== gntU (Low-affinity gluconate transporter), Escherichia coli [P0AC96] ==

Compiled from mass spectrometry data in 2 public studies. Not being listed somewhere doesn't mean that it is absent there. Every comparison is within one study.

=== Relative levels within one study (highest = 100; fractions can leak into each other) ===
fractions of cultured cells: membrane vesicles, gradient fraction 4 100, membrane vesicles, gradient fraction 3 95, membrane vesicles, gradient fraction 5 87, membrane vesicles, gradient fraction 6 68, down to membrane vesicles 35

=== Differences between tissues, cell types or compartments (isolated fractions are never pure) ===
Tris/Triton X-100-soluble fraction vs Tris-soluble fraction, in Escherichia coli K-12 MG1655 cells grown in LB to early stationary phase: quantified only in Triton-soluble (n=3)
Tris/SDS-soluble fraction vs Tris-soluble fraction, in Escherichia coli K-12 MG1655 cells grown in LB to early stationary phase: quantified only in SDS-soluble (n=3)